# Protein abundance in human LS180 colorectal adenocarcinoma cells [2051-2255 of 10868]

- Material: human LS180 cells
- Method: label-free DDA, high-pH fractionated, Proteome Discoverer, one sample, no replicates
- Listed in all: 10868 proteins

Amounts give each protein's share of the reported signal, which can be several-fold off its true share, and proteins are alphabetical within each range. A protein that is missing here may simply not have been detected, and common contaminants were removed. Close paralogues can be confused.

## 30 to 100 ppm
- AARSD1
- ABR
- ACOT13
- ADAM9
- ADISSP
- AKAP8
- ANAPC1
- AP1G2
- ARF5
- ARHGAP12
- ARHGAP4
- ATAD3B
- ATP2C1
- ATP5ME
- ATP6V1H
- ATP8A1
- ATXN2
- BAIAP2
- BAZ1A
- BRD2
- BUD31
- CAMSAP1
- CAMSAP3
- CAPG
- CAPN7
- CEMIP
- CEMIP2
- CENPF
- CERT1
- CHD3
- CHEK1
- CHLSN
- COG4
- COG5
- COQ8A
- CPD
- CRAT
- CRIP1
- CRK
- CTCF
- CTDP1
- CTNNBL1
- CUL5
- DCAF1
- DDI2
- DDX51
- DHX29
- DHX36
- DHX37
- DIMT1
- DNAAF5
- DOCK1
- DPF2
- DPM1
- DRG2
- EBP
- ECHDC1
- ECI2
- EDC3
- EEFSEC
- EIF2B1
- ELL
- EML2
- ENDOD1
- ENGASE
- ENSA
- EPB41
- ERC1
- FANCI
- FHOD1
- FLAD1
- FNDC3A
- FYCO1
- GALNT1
- GIPC2
- GLUL
- GNA13
- GNB1
- GOPC
- GPKOW
- GTF2B
- GTF3C2
- GTF3C4
- HCCS
- HEBP2
- HMGCS1
- IDH3G
- IPO11
- KIF4A
- KIFBP
- KLC2
- KNTC1
- KPNA1
- L2HGDH
- LAMB1
- LAMP2
- LARS2
- LSM14A
- LSM3
- MAK16
- MAN2A1
- MAN2B1
- MAP2K2
- MAP2K3
- MCMBP
- MEMO1
- METAP2
- METTL13
- MIX23
- MPI
- MPP7
- MRPL16
- MRPL17
- MRPL2
- MRPL27
- MRPL49
- MRPS27
- MRPS31
- MRPS7
- MRRF
- NAA10
- NCOR2
- NDRG3
- NDUFAF2
- NELFA
- NELFCD
- NFXL1
- NMD3
- NOL8
- NUP35
- NUP54
- OCRL
- OTUB2
- PAFAH1B2
- PAK1
- PARVA
- PBDC1
- PBK
- PCID2
- PHF5A
- PIK3C2A
- PLEKHA6
- PMVK
- PNPLA6
- POLR1C
- POLR2E
- PPIH
- PPP1R1B
- PPP1R8
- PPT1
- RAB3GAP1
- RBBP6
- RBM26
- REG4
- RELCH
- RPS27L
- RTKN
- RTN3
- SAP30BP
- SBF1
- SDAD1
- SEC24B
- SH3KBP1
- SIPA1L1
- SKIC8
- SLC25A12
- SLC4A1AP
- SMPD4
- SMPDL3B
- SQSTM1
- SRSF10
- SRSF5
- STAG2
- SUMO2
- TAF2
- TARS2
- TBC1D5
- TENT2
- TFIP11
- THEM6
- TIMM13
- TMED4
- TMEM214
- TMT1B
- TOMM22
- TRIO
- TRIOBP
- TRIP13
- TRIR
- TRMT44
- TSNAX
- TTC19
- TUT4
- UBE2Z
- UBE4B
- UNG
- UTP6
- VAMP8
- VSNL1
- WDR44
- WDR82
- YRDC
- YTHDC1
- ZC3H4
- ZNF598